# C6T8Y2 (monodehydroascorbate reductase (NADH)), Glycine max

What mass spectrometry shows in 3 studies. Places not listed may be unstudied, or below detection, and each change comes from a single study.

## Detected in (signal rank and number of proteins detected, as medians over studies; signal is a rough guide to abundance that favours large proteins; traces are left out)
- leaf | #1100 of 7200 (1 study)
- alternative protein food | #1300 of 4300 (1 study)
- seed | #1200 of 3500 (1 study)